== Mus musculus Slc7a9, b(0,+)-type amino acid transporter 1 ==

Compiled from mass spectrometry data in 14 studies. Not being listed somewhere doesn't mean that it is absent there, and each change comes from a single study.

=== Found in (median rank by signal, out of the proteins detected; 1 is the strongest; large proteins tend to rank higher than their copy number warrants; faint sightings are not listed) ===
  kidney | no. 2300 of 7400 (7 studies, 960 to 6300)
  jejunum | no. 3100 of 5400 (3 studies, 2200 to 6700)
  kidney tubules | no. 3200 of 6100 (2 studies, 2600 to 3800)

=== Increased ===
  EpCAM+ colonic epithelial cells sorted from distal colon of C57BL/6 mice | C. rodentium-attached vs non-attached cells, wild-type infection at 6 dpi | 1.8× (n=3)
  kidney of C57BL/6J mice | 4 weeks vs 1 week of age | 2.6× (n=10)
  small intestinal crypts of young mice | dietary restriction vs ad libitum feeding | 1.8× (n=4)

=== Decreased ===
  kidney of mice with hepatocyte-specific Uox deletion and control mice | liver-specific Uox knockout vs control | 1.6× (n=6)

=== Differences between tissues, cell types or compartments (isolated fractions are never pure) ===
  Mus musculus | lung vs kidney | quantified only in kidney (n=3)